== XP_001926664.3, cytochrome b-c1 complex subunit 1, mitochondrial isoform X4 in Sus scrofa ==

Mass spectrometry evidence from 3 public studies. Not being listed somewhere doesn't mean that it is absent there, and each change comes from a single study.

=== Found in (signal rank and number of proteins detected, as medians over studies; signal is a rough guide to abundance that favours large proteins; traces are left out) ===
  heart [rank 40 of 1300 (2 studies, 29 to 52)]
  skeletal muscle (thigh) [rank 93 of 1700 (1 study)]
  skeletal muscle (upper arm) [rank 93 of 1600 (1 study)]
  skeletal muscle [rank 120 of 1800 (2 studies, 110 to 140)]
  biceps femoris muscle [rank 100 of 910 (1 study)]
  triceps brachii muscle [rank 120 of 950 (1 study)]
  muscle satellite cells [rank 930 of 2700 (1 study)]

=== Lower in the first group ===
  skeletal muscle of domestic pigs; DMD exon 52 deletion vs wild type, younger than 1 week: 1.8x (n=4)